**Caenorhabditis elegans tat-1, Phospholipid-transporting ATPase tat-1**

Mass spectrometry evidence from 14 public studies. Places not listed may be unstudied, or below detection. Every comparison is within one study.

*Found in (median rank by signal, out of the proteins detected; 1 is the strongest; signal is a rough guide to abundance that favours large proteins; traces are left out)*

- whole animal — #2300 of 5500 (2 studies, 2300 to 2400)
- young adult — #2700 of 5200 (2 studies, 2100 to 3300)
- whole organism — #2300 of 3700 (2 studies, 2200 to 2500)
- whole body — #2800 of 5300 (4 studies, 2100 to 4100)
- L4 larva — #3400 of 6000 (1 study)

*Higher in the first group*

- single whole adult Caenorhabditis elegans worms; adult day 10 vs adult day 5: 1.6× (n=10)
- whole adult Caenorhabditis elegans worms fed E. coli HT115; adult day 12 vs adult day 2, both control RNAi: 1.7× (n=5)

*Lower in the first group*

- insoluble fraction of lysate from non-synchronized hsp-17 deletion Caenorhabditis elegans heated at 37 °C; added Sip1 vs no added chaperone: 4.1× (n=4)

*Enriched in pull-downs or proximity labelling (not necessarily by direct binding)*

- streptavidin pull-downs of biotinylated proteins from whole L4/young adult Caenorhabditis elegans MP3 strain; SUTU-7::TurboID pull-down in maco-1 mutant vs SEC-61.B TurboID control: 2.5× (n=3)